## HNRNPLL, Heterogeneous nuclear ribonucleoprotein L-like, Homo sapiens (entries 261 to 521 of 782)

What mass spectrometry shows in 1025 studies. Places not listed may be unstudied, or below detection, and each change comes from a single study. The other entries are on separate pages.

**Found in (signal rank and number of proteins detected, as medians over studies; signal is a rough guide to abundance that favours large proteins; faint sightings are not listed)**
  HaCaT cells: no. 2000 of 5800 (5 studies, 1400 to 2600)
  MO3.13 cells: no. 1200 of 2000 (3 studies, 920 to 1400)
  IMR-32 cells: no. 1500 of 3200 (1 study)
  iPSC-derived dopaminergic neurons: no. 2400 of 8800 (1 study)
  AsPC-1 cells: no. 1600 of 4000 (3 studies, 1600 to 2000)
  pancreatic neuroendocrine neoplasm: no. 2200 of 7000 (1 study)
  liver sinusoidal endothelial cells: no. 2100 of 6800 (1 study)
  OCI-AML3 cells: no. 1800 of 5100 (2 studies, 1600 to 2000)
  UPMM3 cells: no. 1500 of 3200 (1 study)
  pericytes: no. 2100 of 6500 (1 study)
  HPNE cells: no. 1800 of 4900 (1 study)
  Capan-2 cells: no. 1800 of 4900 (1 study)
  Ishikawa cells: no. 1900 of 5400 (2 studies, 1700 to 2100)
  lung tumor: no. 2000 of 5700 (4 studies, 1500 to 4800)
  SaOS-2 cells: no. 1900 of 5400 (2 studies, 1600 to 2300)
  brain microvascular endothelial cells: no. 1800 of 4900 (5 studies, 1500 to 2200)
  HAP1 cells: no. 2200 of 7000 (12 studies, middle half 1700 to 2800)
  HT-29 cells: no. 2200 of 7100 (6 studies, 1700 to 3200)
  iPSC-derived macrophages: no. 1900 of 5300 (3 studies, 900 to 2600)
  NLF cells: no. 1600 of 3600 (1 study)
  SeAx cells: no. 1600 of 3500 (1 study)
  NCI-H1975 cells: no. 2000 of 5500 (2 studies, 1400 to 2500)
  HEK293 Flp-In cells: no. 2400 of 8400 (1 study)
  GSC456 glioblastoma stem cells: no. 2200 of 7000 (1 study)
  HSMM-C3 cells: no. 1700 of 4100 (1 study)
  urothelial tumoroids: no. 1700 of 3800 (1 study)
  CD8+ T cell clones: no. 1400 of 2800 (1 study)
  thymus: no. 1500 of 3100 (1 study)
  HUVEC: no. 2200 of 6500 (5 studies, 1700 to 2500)
  BT-549 cells: no. 2100 of 5900 (4 studies, 1800 to 3500)
  RH36 cells: no. 1800 of 4300 (1 study)
  induced regulatory T cells: no. 1600 of 3500 (1 study)
  AMO-1 cells: no. 2000 of 5300 (1 study)
  mesenchymal stem cells: no. 2200 of 6900 (2 studies, 1300 to 3200)
  pancreatic duct-like organoids: no. 1800 of 4200 (1 study)
  HEK293T cells: no. 2000 of 5600 (38 studies, middle half 1700 to 2700)
  astrocytes: no. 2000 of 5600 (1 study)
  T-REx-293 cells: no. 2300 of 7100 (2 studies, 1700 to 2900)
  PEO1 cells: no. 2200 of 6300 (1 study)
  SK-MEL-2 cells: no. 2200 of 6600 (1 study)
  HFF-1 cells (Homo sapiens with Human betaherpesvirus 5): no. 1900 of 5100 (1 study)
  myotubes: no. 1600 of 3500 (2 studies, 1200 to 2000)
  Flp-In 293 cells: no. 2400 of 7700 (1 study)
  astrocytes (Homo sapiens with Human immunodeficiency virus 1 with Severe acute respiratory syndrome coronavirus 2): no. 2000 of 5600 (1 study)
  THP-1 cells (Homo sapiens with Mycobacterium marinum): no. 1500 of 3100 (1 study)
  MDA-MB-468 cells: no. 2100 of 5600 (3 studies, 1500 to 2500)
  LPS141 cells: no. 2200 of 6600 (1 study)
  SUP-T1 cells: no. 1400 of 2700 (2 studies, 1400 to 1500)
  OECM-1 cells: no. 2200 of 6700 (1 study)
  OE33 cells: no. 1900 of 4600 (2 studies, 1800 to 1900)
  LNCaP AI cells: no. 2300 of 6700 (1 study)
  BT-474 cells: no. 2100 of 5800 (4 studies, 1500 to 3100)
  pancreatic stellate cells: no. 1800 of 4200 (1 study)
  SK-MEL-147 cells: no. 2500 of 8000 (1 study)
  EGI-1 cells: no. 2100 of 5800 (1 study)
  glioblastoma stem cells: no. 1600 of 3400 (1 study)
  OMM2.5 cells: no. 1600 of 3400 (1 study)
  22Rv1 cells: no. 2100 of 5600 (6 studies, 1100 to 4600)
  SK-OV-3 cells: no. 1900 of 4400 (4 studies, 1200 to 3300)
  tumor: no. 2200 of 6200 (1 study)
  RPE1 cells: no. 1900 of 4600 (3 studies, 1800 to 2500)
  TEX cells: no. 2300 of 6800 (1 study)
  naive T cells: no. 2100 of 5400 (1 study)
  hippocampal graft (Homo sapiens with Mus musculus): no. 2500 of 7600 (1 study)
  Jurkat cells: no. 2300 of 6500 (14 studies, middle half 1600 to 2600)
  iPSC-derived endothelial cells: no. 2300 of 6700 (1 study)
  brain endothelial cells: no. 2600 of 8500 (1 study)
  iPSC-derived microglia: no. 2300 of 6700 (2 studies, 2100 to 2500)
  LS174T cells: no. 1900 of 4700 (2 studies, 1900 to 2000)
  QH cells: no. 1700 of 3500 (1 study)
  stem cell-derived islets: no. 1900 of 4700 (1 study)
  A431/CCKBR cells: no. 1700 of 3500 (1 study)
  C-28/I2 cells: no. 1800 of 3800 (1 study)
  PNT1A cells: no. 2100 of 5300 (1 study)
  iPSC-derived astrocytes (Homo sapiens with JC polyomavirus): no. 2500 of 7600 (1 study)
  iPSC-derived midbrain progenitor cells: no. 2300 of 6700 (1 study)
  OCI-AML2 cells: no. 2100 of 5200 (2 studies, 2000 to 2100)
  epidermis: no. 1500 of 2600 (1 study)
  CA1 region of hippocampus: no. 2100 of 5300 (1 study)
  CD4+CCR6+ T cells: no. 2000 of 5000 (1 study)
  Calu-3 cells (Homo sapiens with Severe acute respiratory syndrome coronavirus 2): no. 2500 of 7400 (4 studies, 1700 to 3100)
  femoral artery: no. 1700 of 3600 (1 study)
  stem cell-derived cardiomyocyte aggregates: no. 1800 of 4000 (1 study)
  Kasumi-1 cells: no. 1900 of 4500 (1 study)
  pheochromocytoma cells: no. 1700 of 3600 (1 study)
  HK-2 cells (Homo sapiens with Severe acute respiratory syndrome coronavirus 2): no. 1900 of 4300 (1 study)
  medulla oblongata: no. 1600 of 2900 (1 study)
  Calu-3 cells: no. 2500 of 7400 (2 studies, 1900 to 3100)
  colon cancer cells: no. 2300 of 6100 (1 study)
  induced hepatocytes: no. 2200 of 5900 (1 study)
  HFFF-TERT fibroblasts: no. 2400 of 6900 (2 studies, 2300 to 2600)
  A375 cells: no. 2200 of 5900 (12 studies, middle half 1800 to 2700)
  osteoblasts: no. 2500 of 7100 (1 study)
  astrocytes (Homo sapiens with Severe acute respiratory syndrome coronavirus 2): no. 2200 of 5600 (1 study)
  MRC-5 cells: no. 2000 of 4700 (2 studies, 1700 to 2300)
  frontal cortex: no. 1800 of 3700 (3 studies, 1200 to 1800)
  A431 cells: no. 2600 of 8000 (2 studies, 2400 to 2800)
  EA.hy926 cells: no. 2600 of 7900 (2 studies, 1600 to 3700)
  UPMM2 cells: no. 1600 of 3000 (1 study)
  U251 cells: no. 2200 of 5400 (3 studies, 1800 to 3400)
  luminal progenitor cells: no. 2300 of 5800 (1 study)
  THP-1 cells (Homo sapiens with Semliki Forest virus): no. 2100 of 4900 (1 study)
  cardiac endothelial cells: no. 2700 of 8400 (1 study)
  WPMY-1 cells: no. 1600 of 3100 (1 study)
  granulosa cells: no. 2100 of 5200 (2 studies, 1400 to 2900)
  regulatory T cells: no. 1700 of 3100 (1 study)
  ME-1 cells: no. 2300 of 5800 (1 study)
  cerebellum: no. 1800 of 3700 (4 studies, 1200 to 2700)
  Caki-2 cells: no. 1700 of 3300 (1 study)
  Huh7 cells: no. 2500 of 7400 (9 studies, middle half 2200 to 2900)
  craniopharyngioma: no. 1800 of 3600 (1 study)
  HPB-ALL cells: no. 1700 of 3200 (1 study)
  prostate cancer cells: no. 2700 of 8400 (2 studies, 2600 to 2900)
  PC-3 cells: no. 2400 of 6600 (8 studies, middle half 2200 to 2600)
  BxPC-3 cells: no. 1700 of 3400 (2 studies)
  acute myeloid leukemia cells: no. 2000 of 4300 (1 study)
  MDA-MB-231 cells: no. 2100 of 4700 (32 studies, middle half 1800 to 2600)
  ERα-CALUX cells: no. 2100 of 4700 (1 study)
  lung endothelial cells: no. 2800 of 8500 (1 study)
  naive pluripotent stem cells: no. 2000 of 4300 (1 study)
  BLM cells: no. 2600 of 7700 (1 study)
  liver metastasis: no. 2500 of 7000 (1 study)
  mammary xenograft tumor (Homo sapiens with Mus musculus): no. 2700 of 8100 (1 study)
  MRC-5 cells (Homo sapiens with Simian adenovirus Y25 with Severe acute respiratory syndrome coronavirus 2): no. 2300 of 5900 (1 study)
  meibomian gland carcinoma cells: no. 1900 of 3800 (1 study)
  kidney endothelial cells: no. 2800 of 8500 (1 study)
  SW1463 cells: no. 2800 of 8600 (1 study)
  AML cells: no. 2400 of 6000 (3 studies, 990 to 4000)
  dermal lymphatic endothelial cells: no. 2100 of 4600 (1 study)
  nasal epithelium ALI culture: no. 2000 of 4300 (1 study)
  ML-2 cells: no. 2300 of 5800 (1 study)
  HK-2 cells: no. 2100 of 4600 (2 studies, 1200 to 3000)
  Huh7 cells (Homo sapiens with MERS coronavirus): no. 2500 of 6900 (1 study)
  ABC-1 cells: no. 1800 of 3300 (1 study)
  H460 cells: no. 2100 of 4800 (2 studies, 1700 to 2600)
  N/TERT keratinocytes: no. 2100 of 4700 (1 study)
  HFFF-TERT fibroblasts (Homo sapiens with Vaccinia virus): no. 2600 of 6900 (2 studies, 2300 to 2800)
  teratoma: no. 1800 of 3400 (1 study)
  pericytes (Homo sapiens with Human immunodeficiency virus 1 with Severe acute respiratory syndrome coronavirus 2): no. 2500 of 6500 (1 study)
  cardiac microtissue: no. 1800 of 3300 (1 study)
  monocyte-derived macrophages: no. 2300 of 5800 (5 studies, 950 to 4000)
  HD-MB03 cells: no. 2000 of 4300 (2 studies)
  THP-1 cells: no. 2200 of 4800 (17 studies, middle half 1600 to 2600)
  endothelial colony forming cells: no. 2800 of 8300 (1 study)
  liver endothelial cells: no. 2800 of 8400 (1 study)
  SW48 cells: no. 1800 of 3400 (1 study)
  KBM-7 cells: no. 2700 of 7500 (1 study)
  pancreatic cancer cells: no. 2500 of 6300 (3 studies, 1700 to 2700)
  A549-ACE2 cells (Homo sapiens with Severe acute respiratory syndrome-related coronavirus): no. 2300 of 5700 (1 study)
  NCI-H2030 cells: no. 2300 of 5600 (2 studies, 1800 to 2800)
  SNU-387 cells: no. 2500 of 6300 (2 studies, 1800 to 3100)
  breast: no. 2500 of 6600 (2 studies, 2100 to 2900)
  DU145 cells: no. 2500 of 6200 (2 studies, 2300 to 2600)
  T cells: no. 2100 of 4400 (5 studies, 1800 to 2500)
  MKN cells: no. 1500 of 2200 (1 study)
  brainstem organoids: no. 1700 of 3000 (1 study)
  LNCaP cells: no. 2500 of 6400 (4 studies, 1700 to 3600)
  pericytes (Homo sapiens with Severe acute respiratory syndrome coronavirus 2): no. 2500 of 6500 (1 study)
  SF188 cells: no. 1700 of 2800 (1 study)
  skin fibroblasts: no. 2000 of 4100 (7 studies, 120 to 2700)
  peripheral blood leukemia cells: no. 2400 of 5600 (3 studies, 2200 to 2800)
  paraganglioma: no. 1900 of 3500 (1 study)
  WM-266-4 cells: no. 1600 of 2500 (1 study)
  cholangiocytes: no. 2700 of 7500 (1 study)
  nasal epithelium ALI culture (Homo sapiens with Severe acute respiratory syndrome coronavirus 2): no. 2100 of 4300 (1 study)
  pancreatic tumor: no. 2900 of 8200 (2 studies, 2400 to 3300)
  IGROV1 cells: no. 2300 of 5200 (1 study)
  A-498 cells: no. 2700 of 7400 (1 study)
  92-1 cells: no. 1700 of 2900 (1 study)
  SK-N-BE(2)-C cells: no. 2200 of 4700 (1 study)
  NUGC cells: no. 1500 of 2200 (1 study)
  lung: no. 2300 of 5300 (6 studies, 1800 to 3900)
  bone marrow stromal stem cells: no. 2000 of 3700 (1 study)
  colon organoids: no. 1900 of 3300 (3 studies, 1400 to 1900)
  foreskin fibroblasts: no. 2300 of 5100 (2 studies, 1900 to 2700)
  lung microvascular endothelial cells: no. 2200 of 4600 (1 study)
  SCC13 cells: no. 2100 of 4400 (1 study)
  iPSC-derived cardiomyocyte differentiation culture: no. 2100 of 4400 (1 study)
  transplanted colon organoids: no. 2600 of 6700 (1 study)
  brain: no. 2300 of 5100 (3 studies, 1800 to 2600)
  HCT-15 cells: no. 2400 of 5400 (1 study)
  parietal cortex: no. 2000 of 3700 (1 study)
  intrahepatic cholangiocarcinoma cell lines: no. 1700 of 2700 (1 study)
  MCF-7 cells: no. 2300 of 5000 (25 studies, middle half 1800 to 2700)
  LN-229 cells: no. 1700 of 2900 (1 study)
  N/TERT-1 keratinocytes: no. 2700 of 6900 (1 study)
  U2OS cells: no. 2400 of 5400 (17 studies, middle half 2100 to 2600)
  occipital cortex: no. 2000 of 3800 (1 study)
  LX-2 cells: no. 2800 of 7300 (2 studies)
  breast tumor: no. 2200 of 4600 (3 studies, 1700 to 3300)
  placenta barrier model: no. 2800 of 7000 (1 study)
  blood outgrowth endothelial cells: no. 3000 of 8300 (1 study)
  Flp-In T-REx 293 cells: no. 3000 of 8300 (1 study)
  QBI-293 cells: no. 2800 of 7000 (1 study)
  low-grade serous ovarian carcinoma cell lines: no. 2400 of 5500 (1 study)
  MM.1S cells: no. 2500 of 5600 (8 studies, middle half 2200 to 2600)
  A549 cells (Homo sapiens with Influenza B virus): no. 2400 of 5300 (1 study)
  AC16 cells (Homo sapiens with Severe acute respiratory syndrome coronavirus 2): no. 2200 of 4400 (1 study)
  Expi293F cells: no. 1900 of 3400 (1 study)
  pancreas: no. 2400 of 5400 (2 studies, 1900 to 3000)
  UM-UC-3 cells: no. 2100 of 4100 (2 studies, 1300 to 2900)
  hepatic stellate cells: no. 2700 of 6400 (1 study)
  intestinal epithelial cell monolayers: no. 2500 of 5500 (1 study)
  colon mucosa: no. 2300 of 4900 (1 study)
  HEK293A cells: no. 2200 of 4400 (1 study)
  SUIT-2 cells: no. 1700 of 2500 (1 study)
  cardiac organoids: no. 2400 of 5200 (2 studies, 2100 to 2700)
  MelJuSo cells: no. 2400 of 5000 (2 studies, 2100 to 2700)
  MEG-01 cells: no. 2900 of 7300 (2 studies, 2500 to 3300)
  ileum: no. 2000 of 3500 (1 study)
  DAOY cells: no. 2600 of 5900 (2 studies, 2000 to 3200)
  H1944 cells: no. 1700 of 2700 (1 study)
  patient-derived tumoroids: no. 2800 of 6600 (1 study)
  bladder cancer cell lines: no. 2400 of 4900 (1 study)
  diffuse intrinsic pontine glioma cells: no. 1700 of 2600 (1 study)
  bronchial epithelial cells: no. 2300 of 4600 (2 studies, 2200 to 2500)
  HPAF-II cells: no. 2400 of 4900 (1 study)
  BJ fibroblasts: no. 1700 of 2500 (1 study)
  kidney tubular epithelial cells: no. 3300 of 9200 (1 study)
  pancreatic tumor epithelium: no. 1900 of 3200 (1 study)
  SK-HEP-1 cells: no. 2100 of 3600 (1 study)
  UPMD2 cells: no. 1900 of 3200 (1 study)
  SW1990 cells: no. 2900 of 7000 (1 study)
  iris: no. 1800 of 2800 (1 study)
  Hs 578T cells: no. 2600 of 5500 (1 study)
  monocytes: no. 2000 of 3400 (2 studies, 1900 to 2100)
  peripheral blood AML blasts: no. 2600 of 5500 (1 study)
  bronchial epithelial cells (Homo sapiens with Severe acute respiratory syndrome-related coronavirus): no. 2600 of 5400 (1 study)
  SUM159PT cells: no. 2600 of 5600 (5 studies, 2000 to 2800)
  prostate tumor orthograft (Homo sapiens with Mus musculus): no. 1900 of 3000 (1 study)
  microglia: no. 3000 of 7200 (1 study)
  tumor pericytes: no. 2600 of 5600 (1 study)
  adipose-derived stem cells: no. 2000 of 3100 (1 study)
  Huh7 cells (Homo sapiens with SARS coronavirus): no. 2800 of 6500 (1 study)
  prostate cancer organoids: no. 3000 of 7100 (1 study)
  limbal epithelial stem cells: no. 2300 of 4100 (1 study)
  HBEC3-KT cells: no. 2400 of 4600 (1 study)
  ovarian carcinoma: no. 2400 of 4400 (1 study)
  bronchial epithelial cells (Homo sapiens with Severe acute respiratory syndrome coronavirus 2): no. 2600 of 5400 (1 study)
  dental pulp stem cells: no. 2300 of 4400 (1 study)
  skeletal muscle fibers: no. 2000 of 3200 (1 study)
  peripheral blood leukocytes: no. 2300 of 4100 (1 study)
  honeycomb cyst airway: no. 2100 of 3500 (1 study)
  hippocampus: no. 2500 of 4700 (2 studies, 2400 to 2500)
  monocytes (Homo sapiens with Zika virus): no. 1900 of 2800 (1 study)
  dermal microvascular endothelial cells: no. 2900 of 6700 (2 studies, 1900 to 4000)
  T47D cells: no. 2600 of 5200 (6 studies, 1900 to 3900)
  U937 cells: no. 3000 of 6800 (2 studies, 2200 to 3700)
  colon: no. 2400 of 4300 (4 studies, 1200 to 2900)
  T24 cells: no. 3200 of 7700 (2 studies, 3000 to 3400)
  A1847 cells: no. 2400 of 4400 (1 study)
  colorectal adenoma: no. 2600 of 5200 (2 studies, 2500 to 2800)
  mammary epithelial and breast cancer cell lines: no. 2400 of 4300 (1 study)
  trophectoderm stem cells: no. 2000 of 3000 (1 study)
  AML blasts: no. 2600 of 5000 (1 study)
  THP-1 macrophages (Homo sapiens with Vaccinia virus): no. 3100 of 7200 (1 study)
  leukemic stem/progenitor cells: no. 3300 of 7800 (1 study)
  urothelial tumor cells: no. 2200 of 3700 (1 study)
  dermal fibroblasts: no. 2800 of 5700 (8 studies, middle half 1900 to 3500)
  HUVEC-CS cells: no. 2900 of 5900 (1 study)
  HT-1080 cells: no. 2600 of 5000 (5 studies, 2000 to 3000)